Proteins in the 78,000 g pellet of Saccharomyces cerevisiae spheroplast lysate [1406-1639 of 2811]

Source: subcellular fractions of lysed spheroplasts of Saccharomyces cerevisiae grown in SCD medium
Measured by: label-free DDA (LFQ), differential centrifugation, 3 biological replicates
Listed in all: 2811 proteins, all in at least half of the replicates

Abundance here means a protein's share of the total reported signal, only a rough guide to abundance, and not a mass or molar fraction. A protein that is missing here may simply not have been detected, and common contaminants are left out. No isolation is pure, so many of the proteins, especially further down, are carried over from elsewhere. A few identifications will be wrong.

NAD-dependent protein deacetylase HST1 (HST1) [P53685]  22 ppm, known location: nucleus
Maintenance of telomere capping protein 5 (MTC5) [Q03897]  22 ppm, known location: vacuole
RNA-binding protein VTS1 (VTS1) [Q08831]  22 ppm, known location: cytoplasm and cytosol
Phospholipid-transporting ATPase accessory subunit LEM3 (LEM3) [P42838]  22 ppm, known location: cell membrane
Ribosome assembly protein 1 (RIA1) [P53893]  22 ppm, known location: cytoplasm
DNA damage response protein kinase DUN1 (DUN1) [P39009]  22 ppm, known location: nucleus
Probable family 17 glucosidase SCW4 (SCW4) [P53334]  22 ppm, known location: secreted and cell wall
Transcription initiation factor TFIID subunit 1 (TAF1) [P46677]  22 ppm, known location: nucleus
Exocyst complex component SEC10 (SEC10) [Q06245]  22 ppm
Conserved oligomeric Golgi complex subunit 1 (COG1) [P53079]  22 ppm, known location: Golgi
Chromatin structure-remodeling complex protein RSC14 (LDB7) [P38210]  22 ppm, known location: nucleus
SET domain-containing protein 3 (SET3) [P36124]  22 ppm
ADP-ribosylation factor-like protein 1 (ARL1) [P38116]  22 ppm, known location: Golgi
DNA-directed RNA polymerase III subunit RPC8 (RPC25) [P35718]  22 ppm, known location: nucleus
Assembly-complementing factor 4 (ACF4) [P47129]  22 ppm
Endoribonuclease YSH1 (YSH1) [Q06224]  22 ppm, known location: nucleus
Proteasome subunit alpha type-2 (PRE8) [P23639]  22 ppm, known location: cytoplasm and nucleus
Metacaspase-1 (MCA1) [Q08601]  22 ppm, known location: cytoplasm and nucleus
Proteasome subunit beta type-3 (PUP3) [P25451]  22 ppm, known location: cytoplasm and nucleus
Vacuolar import and degradation protein 22 (VID22) [Q05934]  22 ppm, known location: cell membrane and nucleus
Gamma-glutamyl phosphate reductase (PRO2) [P54885]  22 ppm
Pre-mRNA-splicing factor 8 (PRP8) [P33334]  22 ppm, known location: nucleus
Protein phosphatase PP2A regulatory subunit A (TPD3) [P31383]  22 ppm
Histone-binding protein MSI1 (MSI1) [P13712]  22 ppm, known location: cytoplasm and nucleus
Chitin biosynthesis protein CHS6 (CHS6) [P40955]  22 ppm, known location: Golgi
Phosphatidylinositol 4-kinase PIK1 (PIK1) [P39104]  22 ppm, known location: nucleus and Golgi
Pyrroline-5-carboxylate reductase (PRO3) [P32263]  22 ppm
Growth regulation protein (WHI2) [P12611]  22 ppm
DNA-binding protein REB1 (REB1) [P21538]  22 ppm, known location: nucleus
Transcription regulatory protein SNF6 (SNF6) [P18888]  22 ppm, known location: nucleus
Lysine-specific permease (LYP1) [P32487]  21 ppm, known location: membrane
Exocyst complex component SEC3 (SEC3) [P33332]  21 ppm
Uncharacterized protein YBR225W (YBR225W) [P38321]  21 ppm
Clathrin coat assembly protein AP180A (YAP1801) [P38856]  21 ppm, known location: bud and bud neck
Enhancer of translation termination 1 (ETT1) [Q08421]  21 ppm, known location: nucleus
Vacuolar serine-type carboxypeptidase ATG42 (ATG42) [P38109]  21 ppm, known location: vacuole
26S proteasome regulatory subunit RPN3 (RPN3) [P40016]  21 ppm
Pre-mRNA-splicing factor SLU7 (SLU7) [Q02775]  21 ppm, known location: nucleus
DNA ligase 1 (CDC9) [P04819]  21 ppm, known location: mitochondrion and nucleus
Dynein heavy chain, cytoplasmic (DYN1) [P36022]  21 ppm, known location: cytoplasm and cytoskeleton
Chromatin structure-remodeling complex subunit RSC4 (RSC4) [Q02206]  21 ppm, known location: nucleus
RHO1 GDP-GTP exchange protein 2 (ROM2) [P51862]  21 ppm
Methionine--tRNA ligase, cytoplasmic (MES1) [P00958]  21 ppm, known location: cytoplasm
HDA1 complex subunit 2 (HDA2) [Q06629]  21 ppm, known location: nucleus
Poly(A) RNA polymerase protein 1 (TRF5) [P48561]  21 ppm, known location: nucleus and nucleolus
DNA-directed RNA polymerase II subunit RPB3 (RPB3) [P16370]  21 ppm, known location: nucleus
General transcription and DNA repair factor IIH subunit TFB4 (TFB4) [Q12004]  21 ppm, known location: nucleus
Trafficking protein particle complex III-specific subunit 85 (TRS85) [P46944]  21 ppm, known location: preautophagosomal structure
Choline/ethanolaminephosphotransferase 1 (EPT1) [P22140]  21 ppm, known location: Golgi
DNA damage checkpoint protein LCD1 (LCD1) [Q04377]  21 ppm, known location: cytoplasm and nucleus
Pre-mRNA-splicing factor CWC15 (CWC15) [Q03772]  21 ppm, known location: nucleus
Protein SOK2 (SOK2) [P53438]  21 ppm, known location: nucleus
Synchronized import protein 1 (SYO1) [Q07395]  21 ppm, known location: cytoplasm and nucleus
Restriction of telomere capping protein 5 (RTC5) [Q12108]  21 ppm, known location: cytoplasm
LSM complex subunit LSM7 (LSM7) [P53905]  21 ppm, known location: nucleus and nucleolus
SAGA complex subunit ADA2 (ADA2) [Q02336]  21 ppm, known location: nucleus
Arrestin-related trafficking adapter 3 (ALY2) [P47029]  21 ppm, known location: cytoplasm
Protein KTI12 (KTI12) [P34253]  21 ppm, known location: cytoplasm and nucleus
Transcription elongation factor SPT6 (SPT6) [P23615]  21 ppm, known location: nucleus and chromosome
ARS-binding factor 2, mitochondrial (ABF2) [Q02486]  21 ppm, known location: mitochondrion and nucleus
Protein TRI1 (TRI1) [Q05024]  21 ppm, known location: cytoplasm and nucleus
Glycerol-3-phosphate dehydrogenase [NAD(+)] 1 (GPD1) [Q00055]  21 ppm, known location: cytoplasm and peroxisome
Vacuolar protein sorting-associated protein 45 (VPS45) [P38932]  21 ppm, known location: cytoplasm and vacuole
MYG1 protein YER156C (YER156C) [P40093]  21 ppm
AP-3 complex subunit mu (APM3) [P38153]  21 ppm, known location: Golgi and cytoplasmic vesicle membrane
Pre-mRNA-splicing ATP-dependent RNA helicase PRP28 (PRP28) [P23394]  21 ppm, known location: cytoplasm and nucleus
26S proteasome subunit RPT4 (RPT4) [P53549]  21 ppm
Peroxisomal membrane protein PEX31 (PEX31) [P53203]  20 ppm, known location: peroxisome
cAMP-dependent protein kinase type 3 (TPK3) [P05986]  20 ppm
Uncharacterized protein YIL161W (YIL161W) [P40449]  20 ppm
Myosin-1 (MYO1) [P08964]  20 ppm
Conserved oligomeric Golgi complex subunit 5 (COG5) [P53951]  20 ppm, known location: Golgi
Deoxycytidylate deaminase (DCD1) [P06773]  20 ppm
Mediator of RNA polymerase II transcription subunit 8 (MED8) [P38304]  20 ppm, known location: nucleus
Splicing factor MUD2 (MUD2) [P36084]  20 ppm
Transcriptional activator/repressor MOT3 (MOT3) [P54785]  20 ppm, known location: nucleus
Acetyl-CoA carboxylase, mitochondrial (HFA1) [P32874]  20 ppm, known location: mitochondrion
Serine/threonine-protein kinase BCK1/SLK1/SSP31 (BCK1) [Q01389]  20 ppm, known location: cytoplasm
Trafficking protein particle complex subunit 23 (TRS23) [Q03784]  20 ppm, known location: Golgi and endoplasmic reticulum
Styryl dye vacuolar localization protein 3 (SVL3) [Q03088]  20 ppm, known location: cytoplasm and bud
Uncharacterized protein YOR296W (YOR296W) [Q08748]  20 ppm, known location: cytoplasm
Conserved oligomeric Golgi complex subunit 2 (COG2) [P53271]  20 ppm, known location: Golgi
Serine/threonine-protein kinase HAL5 (HAL5) [P38970]  20 ppm
Nucleolar protein 19 (NOP19) [P53317]  20 ppm, known location: nucleus and nucleolus
Lanosterol 14-alpha demethylase CYP51 (ERG11) [P10614]  20 ppm, known location: endoplasmic reticulum
ATP-dependent (S)-NAD(P)H-hydrate dehydratase (NNR2) [P36059]  20 ppm, known location: cytoplasm
Kinesin-like protein KIP3 (KIP3) [P53086]  20 ppm, known location: cytoplasm and cytoskeleton
Transmembrane protein 115 homolog (YOL107W) [Q12239]  20 ppm, known location: Golgi
Uncharacterized protein YKL023W (YKL023W) [P36103]  20 ppm, known location: cytoplasm
Ubiquitin carboxyl-terminal hydrolase 6 (UBP6) [P43593]  20 ppm
Protein SKG3 (SKG3) [Q06315]  20 ppm, known location: cytoplasm and bud neck
FAD-linked sulfhydryl oxidase ERV2 (ERV2) [Q12284]  20 ppm, known location: endoplasmic reticulum
Protein SYC1 (SYC1) [Q08553]  20 ppm, known location: nucleus
Putative 2-hydroxyacid dehydrogenase YGL185C (YGL185C) [P53100]  20 ppm
26S proteasome regulatory subunit RPN13 (RPN13) [O13563]  20 ppm, known location: cytoplasm and nucleus
Retrograde regulation protein 2 (RTG2) [P32608]  20 ppm
Protein LAS1 (LAS1) [P36146]  20 ppm, known location: nucleus and mitochondrion
Probable circularly permuted 1,3-beta-glucanase TOS1 (TOS1) [P38288]  20 ppm, known location: secreted and cell wall
Protein BCP1 (BCP1) [Q06338]  20 ppm, known location: cytoplasm and nucleus
Protein JSN1 (JSN1) [P47135]  20 ppm
Dicarboxylic amino acid permease (DIP5) [P53388]  20 ppm, known location: membrane
Conserved oligomeric Golgi complex subunit 6 (COG6) [P53959]  20 ppm, known location: Golgi
Cell cycle protein kinase DBF2 (DBF2) [P22204]  20 ppm, known location: cytoplasm and cytoskeleton
THO complex subunit THP2 (THP2) [O13539]  20 ppm, known location: nucleus
Transcription initiation factor TFIID subunit 2 (TAF2) [P23255]  20 ppm, known location: nucleus
Pre-mRNA-splicing factor PRP11 (PRP11) [Q07350]  20 ppm, known location: nucleus
Diacylglycerol pyrophosphate phosphatase 1 (DPP1) [Q05521]  20 ppm, known location: vacuole
Mediator of RNA polymerase II transcription subunit 22 (SRB6) [P32570]  19 ppm, known location: nucleus
Uncharacterized membrane glycoprotein YNR066C (YNR066C) [P53752]  19 ppm, known location: membrane
Origin recognition complex subunit 5 (ORC5) [P50874]  19 ppm, known location: nucleus
Transposon Ty1-H Gag-Pol polyprotein (TY1B-H) [O13535]  19 ppm, known location: cytoplasm and nucleus
Transcription initiation factor TFIID subunit 4 (TAF4) [P50105]  19 ppm, known location: nucleus
Protein LTV1 (LTV1) [P34078]  19 ppm, known location: nucleus and cytoplasm
FKBP12-associated protein 1 (FAP1) [P53971]  19 ppm, known location: cytoplasm and nucleus
Malate dehydrogenase, cytoplasmic (MDH2) [P22133]  19 ppm, known location: cytoplasm
Pheromone receptor transcription factor (MCM1) [P11746]  19 ppm, known location: nucleus
Protein LDB19 (LDB19) [Q12502]  19 ppm, known location: cytoplasm and Golgi
MIOREX complex component 6 (MRX6) [P48564]  19 ppm, known location: mitochondrion
RING-box protein HRT1 (HRT1) [Q08273]  19 ppm, known location: cytoplasm and nucleus
Tubulin-specific chaperone A (RBL2) [P48606]  19 ppm, known location: cytoplasm and cytoskeleton
Small nuclear ribonucleoprotein-associated protein B (SMB1) [P40018]  19 ppm, known location: nucleus and cytoplasm
Phosphoribosylformylglycinamidine synthase (ADE6) [P38972]  19 ppm, known location: cytoplasm
Protein PTI1 (PTI1) [P39927]  19 ppm, known location: nucleus
Multisubstrate pseudouridine synthase 7 (PUS7) [Q08647]  19 ppm, known location: nucleus and cytoplasm
DASH complex subunit DAD1 (DAD1) [Q12248]  19 ppm, known location: nucleus and cytoplasm
C-1-tetrahydrofolate synthase, mitochondrial (MIS1) [P09440]  19 ppm, known location: mitochondrion
Mediator of RNA polymerase II transcription subunit 10 (NUT2) [Q06213]  19 ppm, known location: nucleus
Protein SAP1 (SAP1) [P39955]  19 ppm
Centromere DNA-binding protein complex CBF3 subunit A (CBF2) [P32504]  19 ppm, known location: nucleus and chromosome
Endonuclease CUE2 (CUE2) [P36075]  19 ppm
GTP-binding protein YPT6 (YPT6) [Q99260]  19 ppm, known location: cell membrane
Transcription initiation factor TFIID subunit 11 (TAF11) [Q04226]  19 ppm, known location: nucleus
U2 small nuclear ribonucleoprotein A' (LEA1) [Q08963]  19 ppm, known location: nucleus
Histone deacetylase HOS3 (HOS3) [Q02959]  19 ppm, known location: nucleus
Cell morphogenesis protein PAG1 (TAO3) [P40468]  19 ppm
Signal recognition particle subunit SRP68 (SRP68) [P38687]  19 ppm, known location: cytoplasm and nucleus
Chromatin structure-remodeling complex protein RSC58 (RSC58) [Q07979]  19 ppm, known location: nucleus
J protein JJJ1 (JJJ1) [P53863]  19 ppm, known location: nucleus
Kinetochore protein SLK19 (SLK19) [Q08581]  19 ppm, known location: chromosome and centromere
Pre-mRNA-splicing factor SAD1 (SAD1) [P43589]  19 ppm, known location: nucleus
Hydroxyacylglutathione hydrolase, mitochondrial (GLO4) [Q12320]  19 ppm, known location: mitochondrion
Regulator of Ty1 transposition protein 102 (RTT102) [P53330]  19 ppm, known location: nucleus
D-serine dehydratase (DSD1) [P53095]  19 ppm
Uncharacterized protein YER034W (YER034W) [P40022]  19 ppm
Protein DOS2 (DOS2) [P54858]  19 ppm
L-threo-3-hydroxyaspartate ammonia-lyase (SRY1) [P36007]  18 ppm
Aldehyde reductase YPR1 (YPR1) [Q12458]  18 ppm, known location: cytoplasm
NADPH-dependent diflavin oxidoreductase 1 (TAH18) [Q12181]  18 ppm, known location: cytoplasm and mitochondrion
AP-1-like transcription factor YAP1 (YAP1) [P19880]  18 ppm, known location: nucleus and cytoplasm
CWF19-like protein DRN1 (DRN1) [P53255]  18 ppm, known location: nucleus and cytoplasm
Orotate phosphoribosyltransferase 1 (URA5) [P13298]  18 ppm
Polyadenylation factor subunit 2 (PFS2) [P42841]  18 ppm, known location: nucleus
Nicotinamide/nicotinic acid mononucleotide adenylyltransferase 2 (NMA2) [P53204]  18 ppm, known location: nucleus
Protein AIR1 (AIR1) [P40507]  18 ppm, known location: cytoplasm and nucleus
Iron transport multicopper oxidase FET3 (FET3) [P38993]  18 ppm, known location: cell membrane
Protein BNI4 (BNI4) [P53858]  18 ppm
Amidophosphoribosyltransferase (ADE4) [P04046]  18 ppm
Spermidine synthase SPE3 (SPE3) [Q12074]  18 ppm
Protein arginine N-methyltransferase 1 (HMT1) [P38074]  18 ppm, known location: nucleus
Pre-mRNA polyadenylation factor FIP1 (FIP1) [P45976]  18 ppm, known location: nucleus
Phosphatidylinositol transfer protein PDR17 (PDR17) [P53844]  18 ppm, known location: cytoplasm and microsome
Kinesin-like protein KAR3 (KAR3) [P17119]  18 ppm, known location: cytoplasm and cytoskeleton
Vacuolar protein sorting-associated protein 3 (VPS3) [P23643]  18 ppm, known location: cytoplasm
Protein SDS24 (SDS24) [P38314]  18 ppm, known location: cytoplasm
Protein MPE1 (MPE1) [P35728]  18 ppm, known location: nucleus
Protein YIM1 (YIM1) [P28625]  18 ppm, known location: lipid droplet and mitochondrion
Transcriptional activator protein DAL81 (DAL81) [P21657]  18 ppm, known location: nucleus
rRNA-processing protein CGR1 (CGR1) [P53188]  18 ppm, known location: nucleus and nucleolus
Protein WHI3 (WHI3) [P34761]  18 ppm
Protein PDC2 (PDC2) [P32896]  18 ppm
SWR1-complex protein 4 (SWC4) [P53201]  18 ppm, known location: nucleus
Ribonuclease H2 subunit B (RNH202) [Q05635]  18 ppm, known location: nucleus
Phosphatidylinositol 4,5-bisphosphate 5-phosphatase INP51 (INP51) [P40559]  18 ppm, known location: cytoplasm and cytoskeleton
Polyol phosphate phosphatase PYP1 (PYP1) [P53981]  18 ppm, known location: cytoplasm and nucleus
Homoserine kinase (THR1) [P17423]  18 ppm
Exocyst complex component SEC5 (SEC5) [P89102]  18 ppm
Serine/threonine-protein kinase TOR1 (TOR1) [P35169]  18 ppm, known location: cell membrane and vacuole
Retrograde regulation protein 1 (RTG1) [P32607]  18 ppm, known location: nucleus
Inositolphosphotransferase 1 (IPT1) [P38954]  18 ppm, known location: Golgi
GTPase-activating protein SAC7 (SAC7) [P17121]  18 ppm, known location: cytoplasm and cytoskeleton
26S proteasome regulatory subunit RPN5 (RPN5) [Q12250]  18 ppm
RNA polymerase II transcription factor B subunit 3 (TFB3) [Q03290]  18 ppm, known location: nucleus
Transcriptional regulatory protein PHO23 (PHO23) [P50947]  18 ppm, known location: nucleus
Inhibitory regulator protein IRA2 (IRA2) [P19158]  18 ppm, known location: cytoplasm
18S rRNA aminocarboxypropyltransferase (TSR3) [Q12094]  17 ppm, known location: cytoplasm and nucleus
Epsin-1 (ENT1) [Q12518]  17 ppm, known location: cytoplasm and membrane
Putative endoplasmic reticulum mannosidase MNL2 (MNL2) [Q12205]  17 ppm, known location: endoplasmic reticulum
Histone acetyltransferase GCN5 (GCN5) [Q03330]  17 ppm, known location: nucleus and cytoplasm
Chromatin modification-related protein EAF1 (EAF1) [Q06337]  17 ppm, known location: nucleus
26S proteasome regulatory subunit 6B homolog (RPT3) [P33298]  17 ppm, known location: cytoplasm and nucleus
General transcription and DNA repair factor IIH helicase/translocase subunit XPB/SSL2 (SSL2) [Q00578]  17 ppm, known location: nucleus
Ribonuclease H (RNH1) [Q04740]  17 ppm
Mediator of RNA polymerase II transcription subunit 9 (CSE2) [P33308]  17 ppm, known location: nucleus
Uncharacterized protein YLR283W, mitochondrial (YLR283W) [Q05867]  17 ppm, known location: mitochondrion
DNA replication fork-blocking protein FOB1 (FOB1) [O13329]  17 ppm, known location: nucleus and nucleolus
Pre-mRNA-splicing factor ATP-dependent RNA helicase-like protein PRP2 (PRP2) [P20095]  17 ppm, known location: nucleus
Pre-mRNA-splicing factor RDS3 (RDS3) [Q06835]  17 ppm, known location: nucleus
NAD(P)H-hydrate epimerase (NNR1) [P40165]  17 ppm, known location: cytoplasm and mitochondrion
Small ribosomal subunit protein uS3m (VAR1) [P02381]  17 ppm, known location: mitochondrion
Uncharacterized protein YMR074C (YMR074C) [Q04773]  17 ppm
Proline-rich protein LAS17 (LAS17) [Q12446]  17 ppm
Histidinol-phosphate aminotransferase (HIS5) [P07172]  17 ppm
(R,R)-butanediol dehydrogenase (BDH1) [P39714]  17 ppm, known location: cytoplasm
Protein SLY1 (SLY1) [P22213]  17 ppm, known location: cytoplasm and membrane
Protein CAF40 (CAF40) [P53829]  17 ppm, known location: cytoplasm and nucleus
Mediator of replication checkpoint protein 1 (MRC1) [P25588]  17 ppm, known location: nucleus
Serine/threonine-protein phosphatase PP2A-2 catalytic subunit (PPH22) [P23595]  17 ppm
PAN2-PAN3 deadenylation complex catalytic subunit PAN2 (PAN2) [P53010]  17 ppm, known location: cytoplasm
Valine amino-acid permease (BAP3) [P41815]  17 ppm, known location: membrane
Mediator of RNA polymerase II transcription subunit 18 (SRB5) [P32585]  17 ppm, known location: nucleus
NAD-dependent histone deacetylase SIR2 (SIR2) [P06700]  17 ppm, known location: nucleus and nucleolus
Peptidyl-prolyl cis-trans isomerase CYP8 (CPR8) [P53728]  17 ppm
Pre-mRNA-splicing factor PRP46 (PRP46) [Q12417]  17 ppm, known location: cytoplasm and nucleus
DNA mismatch repair protein MLH1 (MLH1) [P38920]  17 ppm, known location: nucleus
Protein BNI1 (BNI1) [P41832]  17 ppm, known location: cell membrane and cell projection
Uncharacterized protein YMR295C (YMR295C) [Q03559]  17 ppm
NEDD8-like protein RUB1 (RUB1) [Q03919]  17 ppm
RNA exonuclease 3 (REX3) [Q12090]  17 ppm, known location: cytoplasm and nucleus
Arrestin-related trafficking adapter 6 (ALY1) [P36117]  17 ppm, known location: cytoplasm
Tyrosine--tRNA ligase, cytoplasmic (TYS1) [P36421]  17 ppm, known location: cytoplasm and nucleus
Dual specificity protein phosphatase PPS1 (PPS1) [P38148]  17 ppm
Guanine nucleotide-binding protein subunit beta 1 (GPB1) [Q08886]  17 ppm, known location: cytoplasm
High osmolarity signaling protein SHO1 (SHO1) [P40073]  17 ppm, known location: cell membrane and bud
Bud neck protein 5 (BNI5) [P53890]  17 ppm, known location: cytoplasm and bud neck
ISWI one complex protein 3 (IOC3) [P43596]  17 ppm, known location: nucleus
Transcription regulatory protein SNF12 (SNF12) [P53628]  17 ppm, known location: nucleus
Ectonucleotide pyrophosphatase/phosphodiesterase 1 (NPP1) [P25353]  16 ppm, known location: membrane
Actin-like protein ARP8 (ARP8) [Q12386]  16 ppm, known location: nucleus and cytoplasm
Pre-mRNA-processing factor 39 (PRP39) [P39682]  16 ppm, known location: nucleus
Bud site selection protein 6 (BUD6) [P41697]  16 ppm
Uncharacterized membrane protein YCR061W (YCR061W) [P25639]  16 ppm, known location: membrane
DNA repair protein RAD7 (RAD7) [P06779]  16 ppm
Regulatory protein PHO2 (PHO2) [P07269]  16 ppm, known location: nucleus
cAMP-dependent protein kinase type 2 (TPK2) [P06245]  16 ppm